## Proteins in guanidine extracts of human thoracic aortic aneurysm tissue (1 to 410 of 1230)

Aneurysmal ascending aorta or aortic root removed during elective surgery was homogenized and extracted in 4 M guanidine hydrochloride, a chaotropic buffer that solubilizes extracellular matrix components including proteoglycans. Extracts were deglycosylated to strip glycosaminoglycan chains, digested with trypsin and analysed by label-free mass spectrometry. This whole extract is the starting material for later ion-exchange enrichment steps.

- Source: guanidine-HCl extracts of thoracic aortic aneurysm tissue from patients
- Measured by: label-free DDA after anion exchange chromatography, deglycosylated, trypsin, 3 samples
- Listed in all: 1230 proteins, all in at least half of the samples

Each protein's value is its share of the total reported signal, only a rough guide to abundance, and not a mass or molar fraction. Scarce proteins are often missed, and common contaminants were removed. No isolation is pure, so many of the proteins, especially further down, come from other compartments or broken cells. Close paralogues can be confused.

Rank,Gene name,Amount (%),Seen in,Annotated in
1,ALB,16,3/3,secreted
2,ACTA2,9,3/3,cytoplasm and cytoskeleton
3,HBB,8,3/3,
4,FLNA,5.9,3/3,cytoplasm and cell cortex
5,HBA1,4.5,3/3,
6,VIM,3.6,3/3,cytoplasm and cytoskeleton
7,MFAP4,3.1,3/3,secreted and extracellular space
8,ACTB,2.5,3/3,cytoplasm and cytoskeleton
9,VCAN,2.3,3/3,secreted and extracellular space
10,TAGLN,1.8,3/3,cytoplasm
11,FN1,1.6,3/3,secreted and extracellular space
12,IGHG1,1.5,3/3,secreted and cell membrane
13,HSPG2,1.3,3/3,secreted and extracellular space
14,BGN,1.1,3/3,secreted and extracellular space
15,ACTN4,1.1,3/3,nucleus and cytoplasm
16,COL6A3,1,3/3,secreted and extracellular space
17,MYH11,0.91,3/3,melanosome
18,COL14A1,0.85,3/3,secreted and extracellular space
19,OGN,0.84,3/3,secreted and extracellular space
20,PRELP,0.77,3/3,secreted and extracellular space
21,ACTN1,0.72,3/3,cytoplasm and cytoskeleton
22,GAPDH,0.66,3/3,cytoplasm and cytosol
23,MYL9,0.66,3/3,cytoplasm and cytoskeleton
24,CLU,0.63,3/3,secreted and cytoplasm
25,VCL,0.62,3/3,cell membrane and cell junction
26,TF,0.62,3/3,secreted
27,CNN1,0.59,3/3,
28,COL6A1,0.57,3/3,secreted and extracellular space
29,EFEMP1,0.56,3/3,secreted and extracellular space
30,TLN1,0.53,3/3,cell projection and ruffle membrane
31,MFGE8,0.51,3/3,membrane and secreted
32,HSPB1,0.51,3/3,cytoplasm and nucleus
33,ANXA2/ANXA2P2,0.49,3/3,secreted and extracellular space
34,IGKC,0.49,3/3,secreted and cell membrane
35,MYH10,0.41,3/3,cell projection and lamellipodium
36,APCS,0.4,3/3,secreted
37,FBLN5,0.39,3/3,secreted and extracellular space
38,TUBA1B,0.38,3/3,cytoplasm and cytoskeleton
39,COL6A2,0.36,3/3,secreted and extracellular space
40,LUM,0.32,3/3,secreted and extracellular space
41,GSN,0.32,3/3,cytoplasm and cytoskeleton
42,AHNAK,0.3,3/3,nucleus
43,SERPINA1,0.3,3/3,secreted and endoplasmic reticulum
44,HAPLN1,0.29,3/3,secreted and extracellular space
45,LMNA,0.28,3/3,nucleus and nucleoplasm
46,ANXA5,0.27,3/3,
47,TAGLN2,0.27,3/3,
48,CSRP1,0.27,3/3,nucleus
49,LGALS1,0.26,3/3,secreted and extracellular space
50,MYH9,0.25,3/3,cytoplasm and cytoskeleton
51,PLS3,0.25,3/3,cytoplasm
52,ACTC1/ACTA1,0.25,3/3,cytoplasm and cytoskeleton
53,TUBB4B,0.24,3/3,cytoplasm and cytoskeleton
54,CA1,0.23,3/3,cytoplasm
55,ENO1,0.23,3/3,cytoplasm and cell membrane
56,CALD1,0.23,3/3,cytoplasm and cytoskeleton
57,ADH1B/ADH1A,0.23,3/3,cytoplasm
58,TPM1,0.22,3/3,cytoplasm and cytoskeleton
59,ANXA1,0.22,3/3,nucleus and cytoplasm
60,C3,0.22,3/3,secreted and cell surface
61,FHL1,0.21,3/3,cytoplasm and nucleus
62,PKM,0.2,3/3,cytoplasm and nucleus
63,COL1A1,0.19,3/3,secreted and extracellular space
64,COL12A1,0.19,3/3,secreted and extracellular space
65,DSTN,0.18,3/3,
66,TINAGL1,0.17,3/3,secreted
67,PPIA,0.17,3/3,cytoplasm and secreted
68,ANXA6,0.16,3/3,cytoplasm and melanosome
69,SOD3,0.16,3/3,secreted and extracellular space
70,CFH,0.16,3/3,secreted
71,IGLC3/IGLC2/IGLC6,0.16,3/3,secreted and cell membrane
72,HSPA1A/HSPA1B,0.15,3/3,cytoplasm and nucleus
73,HTRA1,0.15,3/3,cell membrane and secreted
74,IGFBP7,0.15,3/3,secreted
75,MYL6,0.15,3/3,
76,COL18A1,0.15,3/3,secreted and extracellular space
77,IGHA1,0.15,3/3,secreted and cell membrane
78,HPX,0.15,3/3,secreted
79,VTN,0.15,3/3,secreted and extracellular space
80,FLNC,0.14,3/3,cytoplasm and membrane
81,CFL1,0.14,3/3,nucleus and cytoplasm
82,GSTP1,0.14,3/3,cytoplasm and mitochondrion
83,APOH,0.14,3/3,secreted
84,PDLIM7,0.13,3/3,cytoplasm and cytoskeleton
85,CAVIN1,0.13,3/3,membrane and caveola
86,PGK1,0.13,3/3,cytoplasm and cytosol
87,FMOD,0.13,3/3,secreted and extracellular space
88,H4C1,0.13,3/3,nucleus and chromosome
89,PFN1,0.13,3/3,cytoplasm and cytoskeleton
90,A2M,0.12,3/3,secreted
91,PRDX1,0.12,3/3,cytoplasm and melanosome
92,FBLN1,0.12,3/3,secreted and extracellular space
93,EEF1A1/EEF1A1P5,0.12,3/3,cytoplasm and nucleus
94,EHD2,0.12,3/3,cell membrane and membrane
95,AEBP1,0.12,3/3,secreted and cytoplasm
96,DPT,0.12,3/3,secreted and extracellular space
97,LTBP4,0.11,3/3,secreted and extracellular space
98,TPM3,0.11,3/3,cytoplasm and cytoskeleton
99,HP,0.11,3/3,secreted
100,FGG,0.11,3/3,secreted
101,LPP,0.1,3/3,nucleus and cytoplasm
102,TNS1,0.1,3/3,cell surface and cell junction
103,LMCD1,0.1,3/3,cytoplasm and nucleus
104,ACAN,0.098,3/3,secreted and extracellular space
105,LGALS3BP,0.097,3/3,secreted and extracellular space
106,LDHA,0.097,3/3,cytoplasm
107,LTBP2,0.096,3/3,secreted and extracellular space
108,PGM5,0.094,3/3,cell junction and adherens junction
109,APOA1,0.094,3/3,secreted
110,CRIP2,0.091,3/3,
111,PEBP1,0.09,3/3,cytoplasm
112,ALDOA,0.089,3/3,cytoplasm and myofibril
113,IQGAP1,0.088,3/3,cell membrane and nucleus
114,H2BC13/H2BC9/H2BC15/…,0.087,3/3,nucleus and chromosome
115,TGM2,0.087,3/3,cytoplasm and cytosol
116,MSN,0.086,3/3,cell membrane and cytoplasm
117,IGHG4,0.083,3/3,secreted and cell membrane
118,FGB,0.081,3/3,secreted
119,YWHAZ,0.081,3/3,cytoplasm and melanosome
120,WDR1,0.08,3/3,cytoplasm and cytoskeleton
121,HSPA8,0.08,3/3,cytoplasm and melanosome
122,DPYSL3,0.079,3/3,cytoplasm and cell projection
123,PRDX2,0.079,3/3,cytoplasm
124,LYZ,0.079,3/3,secreted
125,DPYSL2,0.076,3/3,cytoplasm and cytosol
126,TPI1,0.075,3/3,cytoplasm
127,HBD,0.074,3/3,
128,TTR,0.073,3/3,secreted and cytoplasm
129,PDIA3,0.07,3/3,endoplasmic reticulum and melanosome
130,SORBS1,0.07,3/3,cell junction and adherens junction
131,SPTAN1,0.069,3/3,cytoplasm and cytoskeleton
132,AOC3,0.069,3/3,cell membrane
133,HSP90AA1,0.069,3/3,nucleus and cytoplasm
134,IGHG2,0.066,3/3,secreted and cell membrane
135,IGHG3,0.065,3/3,secreted and cell membrane
136,AMBP,0.065,3/3,secreted and endoplasmic reticulum
137,DCN,0.064,3/3,secreted and extracellular space
138,MYLK,0.061,3/3,cytoplasm and cell projection
139,CNN3,0.06,3/3,
140,ADH5,0.06,3/3,cytoplasm
141,CRYAB,0.06,3/3,cytoplasm and nucleus
142,GC,0.06,3/3,secreted
143,HSPA5,0.058,3/3,endoplasmic reticulum and melanosome
144,ATP5F1B,0.057,3/3,mitochondrion
145,C4A,0.057,3/3,secreted and synapse
146,SERPINC1,0.057,3/3,secreted and extracellular space
147,TUBB,0.056,3/3,cytoplasm and cytoskeleton
148,ZYX,0.055,3/3,cytoplasm and cytoskeleton
149,UBC/UBB/RPS27A/…,0.054,3/3,cytoplasm and nucleus
150,CAP1,0.054,3/3,cell membrane
151,LTBP1,0.053,3/3,secreted and extracellular space
152,HSP90B1,0.053,3/3,endoplasmic reticulum and sarcoplasmic reticulum lumen
153,PARVA,0.052,3/3,cell junction and focal adhesion
154,PRDX6,0.051,3/3,cytoplasm and lysosome
155,PALLD,0.051,3/3,cytoplasm and cytoskeleton
156,SERPINA3,0.05,3/3,secreted
157,PDLIM3,0.05,3/3,cytoplasm and myofibril
158,BLVRB,0.049,3/3,cytoplasm
159,SPTBN1,0.048,3/3,cytoplasm and cytoskeleton
160,ANXA4,0.046,3/3,zymogen granule membrane
161,APOE,0.046,3/3,secreted and extracellular space
162,TGFB1I1,0.046,3/3,cell junction and focal adhesion
163,TNXB,0.045,3/3,secreted and extracellular space
164,CLTC,0.045,3/3,cytoplasmic vesicle membrane and membrane
165,FERMT2,0.045,3/3,cytoplasm and cell cortex
166,CSRP2,0.044,3/3,nucleus
167,FBLIM1,0.044,3/3,cell junction and focal adhesion
168,PLG,0.044,3/3,secreted
169,PYGB,0.043,3/3,
170,H2AC18/H2AC11/H2AC14/…,0.043,3/3,nucleus and chromosome
171,PGAM1/PGAM4,0.043,3/3,
172,LMOD1,0.043,3/3,cytoplasm and myofibril
173,ATP5F1A,0.041,3/3,mitochondrion and cell membrane
174,SOD1,0.04,3/3,cytoplasm and nucleus
175,LRP1,0.04,3/3,cell membrane and membrane
176,CALR,0.04,3/3,endoplasmic reticulum and cytoplasm
177,ITGB1,0.04,3/3,cell membrane and cell projection
178,P4HB,0.04,3/3,endoplasmic reticulum and melanosome
179,ILK,0.039,3/3,cell junction and focal adhesion
180,VCP,0.038,3/3,cytoplasm and cytosol
181,CFB,0.038,3/3,secreted and cell surface
182,FGA,0.037,3/3,secreted
183,CTSD,0.037,3/3,lysosome and melanosome
184,IGKV3-20,0.037,3/3,secreted and cell membrane
185,LMNB1,0.037,2/3,nucleus
186,MYO1C,0.036,3/3,cytoplasm and nucleus
187,CP,0.035,3/3,secreted
188,PDLIM1,0.035,3/3,cytoplasm and cytoskeleton
189,LAMA5,0.034,3/3,secreted and extracellular space
190,F2,0.034,3/3,secreted and extracellular space
191,MAP1B,0.034,3/3,cytoplasm and cytoskeleton
192,HAPLN3,0.033,3/3,secreted and extracellular space
193,TGFBI,0.033,3/3,secreted and extracellular space
194,CAVIN3,0.032,3/3,cytoplasm and membrane
195,LDHB,0.032,3/3,cytoplasm and mitochondrion
196,GDI1,0.032,3/3,cytoplasm and Golgi
197,CLIC4,0.032,3/3,cytoplasm and cytoskeleton
198,RNH1,0.031,3/3,cytoplasm and nucleus
199,C9,0.03,3/3,secreted and target cell membrane
200,HSP90AB1/HSP90AB3P,0.03,3/3,cytoplasm and melanosome
201,TKT,0.029,3/3,
202,MYL12A,0.029,3/3,
203,CDH13,0.029,3/3,cell membrane and cytoplasm
204,LAMC1,0.028,3/3,secreted and extracellular space
205,TXN,0.028,3/3,nucleus and cytoplasm
206,SERPINF1,0.028,3/3,secreted and melanosome
207,ACTG1,0.027,3/3,cytoplasm and cytoskeleton
208,LASP1,0.027,3/3,cytoplasm and cell cortex
209,LAMB2,0.027,3/3,secreted and extracellular space
210,CBR1,0.027,3/3,cytoplasm
211,CA2,0.026,3/3,cytoplasm and cell membrane
212,S100A4,0.026,3/3,secreted and nucleus
213,PDLIM5,0.026,3/3,postsynaptic density and presynapse
214,PLEC,0.026,3/3,cytoplasm and cytoskeleton
215,CYB5R3,0.026,3/3,endoplasmic reticulum and mitochondrion
216,PARK7,0.026,3/3,cell membrane and cytoplasm
217,PPIB,0.026,3/3,virion and endoplasmic reticulum
218,PGM1,0.026,3/3,cytoplasm
219,RAP1A,0.025,3/3,cell membrane and cytoplasm
220,KNG1,0.025,3/3,secreted and extracellular space
221,SORBS2,0.025,3/3,cytoplasm and perinuclear region
222,ANXA11,0.024,3/3,cytoplasm and melanosome
223,MDH1,0.024,3/3,cytoplasm and cytosol
224,AHSG,0.024,3/3,secreted
225,POSTN,0.023,3/3,Golgi and secreted
226,TUBB8,0.023,3/3,cytoplasm and cytoskeleton
227,ABI3BP,0.023,3/3,secreted
228,CPXM2,0.022,3/3,secreted
229,COL4A1,0.022,3/3,secreted and extracellular space
230,GDI2,0.022,3/3,cytoplasm and membrane
231,CAT,0.022,3/3,peroxisome
232,ACTR3,0.022,3/3,cytoplasm and cytoskeleton
233,ARHGDIA,0.022,3/3,cytoplasm
234,SPTA1,0.022,3/3,cytoplasm and cytoskeleton
235,APOA4,0.021,3/3,secreted
236,CAV1,0.021,3/3,Golgi and cell membrane
237,NID1,0.021,3/3,secreted and extracellular space
238,COL1A2,0.021,3/3,secreted and extracellular space
239,TPM4,0.021,3/3,cytoplasm and cytoskeleton
240,HNRNPA2B1,0.021,3/3,nucleus and nucleoplasm
241,SFRP1,0.021,3/3,secreted
242,PCOLCE,0.021,3/3,secreted
243,ESD,0.02,3/3,cytoplasm and cytoplasmic vesicle
244,SERPING1,0.02,3/3,secreted
245,ALDH1B1,0.02,3/3,mitochondrion
246,ITIH1,0.02,3/3,secreted
247,MYO1D,0.02,3/3,cytoplasm and perikaryon
248,RNASE4,0.02,3/3,secreted
249,COL15A1,0.02,3/3,secreted and extracellular space
250,EIF5A/EIF5AL1/EIF5A2,0.02,3/3,cytoplasm and nucleus
251,TES,0.019,3/3,cytoplasm and cell junction
252,UBA1,0.019,3/3,cytoplasm and mitochondrion
253,NME2/NME2P1,0.019,3/3,cytoplasm and cell projection
254,NEXN,0.019,3/3,cytoplasm and cytoskeleton
255,GNB2,0.019,3/3,cytoplasm and perinuclear region
256,ACTG2,0.019,3/3,cytoplasm and cytoskeleton
257,SEPTIN2,0.019,3/3,cytoplasm and cytoskeleton
258,TNC,0.019,3/3,secreted and extracellular space
259,C4BPA,0.019,3/3,secreted
260,IGKV1-27/IGKV1-8/IGKV1-9/…,0.019,3/3,secreted and cell membrane
261,AK1,0.018,3/3,cytoplasm
262,EEF2,0.018,3/3,cytoplasm and nucleus
263,IGHV3-74,0.018,3/3,secreted and cell membrane
264,GPI,0.018,3/3,cytoplasm and secreted
265,FBLN2,0.018,3/3,secreted and extracellular space
266,IGHM,0.018,3/3,secreted and cell membrane
267,HNRNPK,0.018,3/3,cytoplasm and nucleus
268,CNN2,0.018,3/3,
269,HMGB1,0.018,3/3,nucleus and chromosome
270,DES,0.017,3/3,cytoplasm and myofibril
271,EMILIN1,0.017,3/3,secreted and extracellular space
272,IGKV2-28/IGKV2D-28/IGKV2D-40/…,0.017,3/3,secreted and cell membrane
273,SELENBP1,0.017,3/3,nucleus and cytoplasm
274,SYNPO2,0.017,3/3,nucleus and cytoplasm
275,EHD4,0.017,3/3,early endosome membrane and recycling endosome membrane
276,FRZB,0.017,3/3,secreted
277,ARPC2,0.017,3/3,cytoplasm and cytoskeleton
278,CAPZA2,0.017,3/3,
279,ARHGAP1,0.016,3/3,cytoplasm
280,GPX3,0.016,3/3,secreted
281,SPTB,0.016,3/3,cytoplasm and cytoskeleton
282,HRG,0.016,3/3,secreted
283,ANXA3,0.016,3/3,
284,PCBP1,0.016,3/3,nucleus and cytoplasm
285,LIMS2,0.016,3/3,nucleus and cell junction
286,YWHAB,0.015,3/3,cytoplasm and melanosome
287,COL4A2,0.015,3/3,secreted and extracellular space
288,HBG1,0.015,3/3,
289,UCHL1,0.015,3/3,cytoplasm and endoplasmic reticulum
290,PRKG1,0.015,3/3,cytoplasm
291,A1BG,0.015,3/3,secreted
292,ITGA8,0.015,3/3,membrane and cell membrane
293,ITIH4,0.015,3/3,secreted
294,CAPN2,0.015,3/3,cytoplasm and cell membrane
295,SPARCL1,0.015,3/3,secreted and extracellular space
296,ALDOC,0.015,3/3,
297,RHOC,0.014,3/3,cell membrane and cleavage furrow
298,CCN3,0.014,3/3,secreted and cytoplasm
299,ARPC4,0.014,3/3,cytoplasm and cytoskeleton
300,HSPB6,0.014,3/3,cytoplasm and nucleus
301,VAT1,0.014,3/3,cytoplasm and mitochondrion
302,RPS3,0.014,3/3,cytoplasm and nucleus
303,RRAS,0.014,3/3,cell membrane
304,ACTR2,0.014,3/3,cytoplasm and cytoskeleton
305,ST13/ST13P5/ST13P4,0.014,3/3,cytoplasm
306,EFEMP2,0.014,3/3,secreted and extracellular space
307,ITGA1,0.014,3/3,membrane
308,RAC1,0.014,3/3,cell membrane and melanosome
309,ARPC1B,0.014,3/3,cytoplasm and cytoskeleton
310,MCAM,0.014,3/3,membrane
311,TUBA1A/TUBA3D/TUBA3C/…,0.013,3/3,cytoplasm and cytoskeleton
312,PPP2R1A,0.013,3/3,cytoplasm and nucleus
313,PDIA6,0.013,3/3,endoplasmic reticulum and cell membrane
314,CAPZB,0.013,3/3,cytoplasm and cytoskeleton
315,CLIC1,0.013,3/3,nucleus and cytoplasm
316,CLEC3B,0.013,3/3,secreted
317,AKR1C2,0.013,3/3,cytoplasm and cytosol
318,CFHR1,0.013,3/3,secreted
319,SERPINH1,0.012,3/3,endoplasmic reticulum
320,ANG,0.012,3/3,secreted and nucleus
321,CFD,0.012,3/3,secreted
322,THBS1,0.012,3/3,secreted and cell surface
323,RNASE1,0.012,3/3,secreted
324,YWHAQ,0.012,3/3,cytoplasm
325,DEFA1/DEFA3,0.012,3/3,secreted
326,IGKV3-15/IGKV3D-15,0.012,3/3,secreted and cell membrane
327,GNAI2,0.012,3/3,cytoplasm and cytoskeleton
328,LOXL1,0.012,3/3,secreted and extracellular space
329,C8G,0.011,3/3,secreted and target cell membrane
330,SEPTIN7,0.011,3/3,cytoplasm and chromosome
331,YWHAE,0.011,3/3,nucleus and cytoplasm
332,LTF,0.011,2/3,secreted and cytoplasmic granule
333,FKBP1A,0.011,3/3,cytoplasm and cytosol
334,NIBAN1,0.011,3/3,cytoplasm and membrane
335,ITIH2,0.011,3/3,secreted
336,HNRNPA3,0.011,3/3,nucleus
337,C5,0.011,3/3,secreted and target cell membrane
338,AZGP1,0.011,3/3,secreted
339,DYNC1H1,0.011,3/3,cytoplasm and cytoskeleton
340,CSTB,0.011,3/3,cytoplasm and nucleus
341,MDH2,0.011,3/3,mitochondrion
342,IGKV1-5,0.01,3/3,secreted and cell membrane
343,SMTN,0.01,3/3,cytoplasm and cytoskeleton
344,ALDH1A1,0.01,3/3,cytoplasm and cytosol
345,ITGAV,0.01,3/3,cell membrane and cell junction
346,APOB,0.01,3/3,cytoplasm and secreted
347,H1-4/H1-2/H1-3,0.01,3/3,nucleus and chromosome
348,PDIA4,0.01,3/3,endoplasmic reticulum and melanosome
349,RANBP2/PPIE,0.01,3/3,nucleus and nuclear pore complex
350,SYNPO,0.01,3/3,cytoplasm and cytoskeleton
351,HINT1,0.0097,3/3,cytoplasm and nucleus
352,ASPN,0.0097,3/3,secreted and extracellular space
353,COL8A1,0.0096,3/3,secreted and extracellular space
354,MAP4,0.0096,3/3,cytoplasm and cytoskeleton
355,YWHAG,0.0095,3/3,cytoplasm and cytosol
356,FHL2,0.0095,3/3,cytoplasm and nucleus
357,EHD3,0.0095,3/3,recycling endosome membrane and cell membrane
358,RSU1,0.0094,3/3,
359,MMP2,0.0093,3/3,secreted and extracellular space
360,AKR1A1,0.0092,3/3,cytoplasm and cytosol
361,IGKV3D-20,0.0091,3/3,secreted and cell membrane
362,MAOB,0.0091,3/3,mitochondrion
363,C1QB,0.0091,3/3,secreted and cell surface
364,CKB,0.009,3/3,cytoplasm and cytosol
365,IGLL5/IGLC1,0.009,3/3,secreted
366,IGHV3-21/IGHV3-11,0.009,3/3,secreted and cell membrane
367,CCT2,0.009,3/3,cytoplasm
368,GYG1,0.009,3/3,cytoplasm and nucleus
369,TXNRD1,0.009,3/3,cytoplasm and nucleus
370,ITGA7,0.009,3/3,membrane
371,CCT8,0.0089,3/3,cytoplasm and cytoskeleton
372,PGLYRP2,0.0089,3/3,secreted and membrane
373,ENO2,0.0088,3/3,cytoplasm and cell membrane
374,CORO1C,0.0088,3/3,cell membrane and cell projection
375,SPARC,0.0087,3/3,secreted and extracellular space
376,CTSZ,0.0085,3/3,lysosome
377,SLC25A4/SLC25A6,0.0082,3/3,mitochondrion and membrane
378,STIP1,0.0081,3/3,cytoplasm and nucleus
379,HADHA,0.0079,3/3,mitochondrion
380,GLO1,0.0078,3/3,
381,QSOX1,0.0078,3/3,Golgi and secreted
382,GANAB,0.0078,3/3,endoplasmic reticulum and Golgi
383,PFKP,0.0078,3/3,cytoplasm
384,YWHAH,0.0078,3/3,
385,C8A,0.0077,3/3,secreted and target cell membrane
386,F9,0.0077,3/3,secreted
387,CALU,0.0076,3/3,endoplasmic reticulum and Golgi
388,SORBS3,0.0076,3/3,cell junction and cytoplasm
389,ALDH2,0.0076,3/3,mitochondrion
390,FHL3,0.0075,3/3,nucleus and cytoplasm
391,PPP1CB/PPP1CA/PPP1CC,0.0074,3/3,cytoplasm and nucleus
392,COMP,0.0074,3/3,secreted and extracellular space
393,PCYOX1,0.0074,3/3,lysosome
394,C8B,0.0074,3/3,secreted and target cell membrane
395,DBN1,0.0073,3/3,cytoplasm and cell projection
396,SH3BGRL,0.0073,3/3,cytoplasm and cytosol
397,ARF1/ARF3,0.0073,3/3,Golgi and synapse
398,THBS2,0.0072,3/3,
399,CANX,0.0072,3/3,endoplasmic reticulum and mitochondrion
400,HSPB7,0.0072,3/3,cytoplasm and nucleus
401,ADGRE5,0.0071,3/3,cell membrane and secreted
402,CTTN,0.0071,3/3,cytoplasm and cytoskeleton
403,AP2B1,0.0071,3/3,cell membrane and membrane
404,SEPTIN11,0.007,3/3,cytoplasm and cytoskeleton
405,CD109,0.007,3/3,cell membrane
406,DMD,0.0069,3/3,cell membrane and sarcolemma
407,CSPG4,0.0069,3/3,cell membrane and apical cell membrane
408,CCN5,0.0069,3/3,secreted
409,LDB3,0.0068,3/3,cytoplasm and perinuclear region
410,SERPINB1,0.0068,3/3,secreted and cytoplasm

Plasma proteins such as albumin, hemoglobin and immunoglobulin G rank high because the aortic wall retains blood. Smooth muscle contractile proteins (smooth muscle actin, transgelin, calponin-1, myosin-11) sit alongside matrix components including versican, perlecan, biglycan and microfibril-associated glycoprotein 4.